Title: Uncharacterized protein (HAUS1), Gallus gallus

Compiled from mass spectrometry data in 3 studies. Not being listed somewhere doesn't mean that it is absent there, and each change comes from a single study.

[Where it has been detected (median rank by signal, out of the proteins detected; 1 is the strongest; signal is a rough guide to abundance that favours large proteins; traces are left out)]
  DT40 cells  no. 2700 of 6100 (1 study)
  midbrain  no. 3900 of 5800 (1 study)

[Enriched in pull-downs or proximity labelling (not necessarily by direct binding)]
  anti-GFP pull-down of PCM1-GFP vs IgG control pull-down, in STIL knockout cells, in pull-downs of centriolar satellites from sucrose gradient fractions of chicken STIL knockout DT40 cells expressing PCM1-GFP: quantified only in anti-GFP PCM1 (n=4)

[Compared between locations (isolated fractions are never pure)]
  migrasomes (trypsin) vs cell body, in Gallus gallus embryo cells: 1.7-fold higher (n=2)